# hCG_1984214 (HCG1984214, isoform CRA_a), Homo sapiens

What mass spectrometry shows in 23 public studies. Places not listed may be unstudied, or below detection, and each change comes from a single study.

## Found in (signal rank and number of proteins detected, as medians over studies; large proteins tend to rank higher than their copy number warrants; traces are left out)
T2 cells | rank 1100 of 4700 (1 study)
SW1463 cells | rank 2100 of 8600 (1 study)
MD55A3 cells | rank 2100 of 7700 (1 study)
PSN1 cells | rank 2200 of 8900 (1 study)
MEL202 R625G-DEG cells | rank 2200 of 7900 (1 study)
K029A cells | rank 2000 of 6300 (1 study)
iPSC-derived cardiomyocytes | rank 3100 of 11000 (1 study)
acute myeloid leukemia cells | rank 2100 of 4300 (1 study)
IMR-90 cells | rank 3300 of 8500 (1 study)
urothelial cells (Homo sapiens with BK polyomavirus) | rank 3100 of 7500 (1 study)
urothelial cells | rank 3200 of 7500 (1 study)
OMM2.3 cells | rank 2100 of 3300 (1 study)
HCT116 cells | rank 3100 of 6700 (3 studies, 2500 to 4800)
HT-1080 cells | rank 3900 of 8900 (1 study)
renal proximal tubular epithelial cells | rank 3600 of 7500 (1 study)
renal proximal tubular epithelial cells (Homo sapiens with BK polyomavirus) | rank 3600 of 7500 (1 study)
craniopharyngioma | rank 3100 of 5300 (1 study)
Hs 578T cells | rank 3500 of 5500 (1 study)
brain microvascular endothelial cells | rank 3500 of 5300 (1 study)
K562 cells | rank 3900 of 6100 (1 study)

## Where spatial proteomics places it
mitochondrion | iNeurons

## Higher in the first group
human Ff-I01 iPSCs differentiated into hepatocyte-like cells in 2D culture | day 11 of differentiation vs day 0 iPSCs | 1.5-fold (n=3)
human Ff-I01 iPSCs differentiated into hepatocyte-like cells in 2D culture | day 13 of differentiation vs day 0 iPSCs | 1.7-fold (n=3)
human Ff-I01 iPSCs differentiated into hepatocyte-like cells in 2D culture | day 17 of differentiation vs day 0 iPSCs | 2.4-fold (n=2)
human Ff-I01 iPSCs differentiated into hepatocyte-like cells in 2D culture | day 21 of differentiation vs day 0 iPSCs | 1.9-fold (n=3)
surface proteins of human monocyte-derived macrophages differentiated in culture from CD14+ blood monocytes | interferon gamma (M1 polarisation) vs M-CSF-only control | 1.7-fold (n=2)
pancreatic cells differentiated in vitro from human embryonic stem cell line HUES8 | day 59 duct-like organoids vs day 13 pancreatic progenitors | 1.6-fold (n=3)

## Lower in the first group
human HEK293T cells | chronic heat stress 39 °C for 4 days vs 37 °C, wild type | 1.6-fold (n=3)
human HEK293T cells | chronic heat stress 39 °C for 4 days vs 37 °C, Hsp90α knockout | 2.2-fold (n=3)
human HEK293T cells | chronic heat stress 39 °C for 4 days vs 37 °C, Hsp90β knockout | 1.9-fold (n=3)
NP-40-soluble proteins of human K562 cells | heat shock (1 h recovery) vs mock shock | 1.4-fold (n=3)